## Mouse RAW 264.7 macrophages: Jing Guan Fang extract pretreatment before LPS versus LPS alone

Jing Guan Fang is a traditional multi-herb Chinese formula used for hyperinflammatory conditions, and its ethanol extract is dominated by flavonoids and other phenolics. RAW 264.7 mouse macrophages were exposed to the extract for 2 h and then stimulated with lipopolysaccharide (LPS) for 24 h. They were compared with cells given LPS alone. In the same cell model, the extract lowers LPS-induced nitric oxide production.

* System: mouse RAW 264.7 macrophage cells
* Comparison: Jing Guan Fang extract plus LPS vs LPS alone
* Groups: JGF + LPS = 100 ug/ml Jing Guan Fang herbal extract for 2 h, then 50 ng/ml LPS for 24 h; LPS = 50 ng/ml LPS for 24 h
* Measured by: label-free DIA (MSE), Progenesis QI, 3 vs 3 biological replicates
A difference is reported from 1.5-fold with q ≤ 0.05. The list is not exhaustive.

Of 1129 proteins tested, 5 were higher and 1 lower in “JGF + LPS” than in “LPS”.

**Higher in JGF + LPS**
gene	protein	fold
Hmox1	Heme oxygenase 1	3.5-fold
Stag2	Cohesin subunit SA-2	2.5-fold
Nwd1	NACHT domain- and WD repeat-containing protein 1	2.3-fold
Prdx4	Peroxiredoxin-4	1.6-fold
Trap1	Heat shock protein 75 kDa, mitochondrial	1.5-fold

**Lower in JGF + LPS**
gene	description	fold
Nos2	Nitric oxide synthase, inducible	2.1-fold

Few proteins respond to the pretreatment. Inducible nitric oxide synthase, the enzyme behind LPS-induced nitric oxide, falls. Heme oxygenase 1, a classic target of the Nrf2 antioxidant response that many plant phenolics activate, shows the largest rise, alongside peroxiredoxin-4 and the mitochondrial chaperone TRAP1.